# Gallus gallus SNAP23, Synaptosomal-associated protein

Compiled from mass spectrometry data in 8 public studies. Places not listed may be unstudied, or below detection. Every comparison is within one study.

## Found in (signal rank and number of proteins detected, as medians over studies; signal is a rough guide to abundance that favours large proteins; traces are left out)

liver; #1000 of 3300 (2 studies, 690 to 1300)
bursa of Fabricius (Gallus gallus with Reticuloendotheliosis virus); #1800 of 5600 (1 study)
chondrogenic micromass culture; #2100 of 5900 (1 study)
midbrain; #2100 of 5800 (1 study)
DT40 cells; #3500 of 6100 (1 study)

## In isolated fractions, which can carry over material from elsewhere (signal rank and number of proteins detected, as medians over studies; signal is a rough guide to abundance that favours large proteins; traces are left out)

pectoralis major muscle, sarcoplasmic reticulum; #390 of 1700 (1 study)

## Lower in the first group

day 15 vs day 1 of chondrogenic culture, in chondrogenic micromass cultures from chicken embryonic limb bud chondroprogenitor cells: 2.4× (n=3)
day 6 vs day 1 of chondrogenic culture, in chondrogenic micromass cultures from chicken embryonic limb bud chondroprogenitor cells: 3.3× (n=3)

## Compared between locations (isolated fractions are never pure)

migrasomes (collagen) vs cell body, in Gallus gallus embryo cells: 1.8× higher (n=3)